**HSPA2, Heat shock protein family A (Hsp70) member 2 in Felis catus [M3W8G1]**

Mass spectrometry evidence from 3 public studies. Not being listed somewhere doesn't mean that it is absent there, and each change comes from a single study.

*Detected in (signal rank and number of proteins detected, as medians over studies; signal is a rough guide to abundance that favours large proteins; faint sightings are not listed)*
  oocytes [rank 160 of 3200 (1 study)]
  connective tissue [rank 360 of 1800 (1 study)]
  skeletal muscle [rank 450 of 2100 (1 study)]
  renal medulla [rank 650 of 2400 (1 study)]
  renal cortex [rank 1400 of 2600 (1 study)]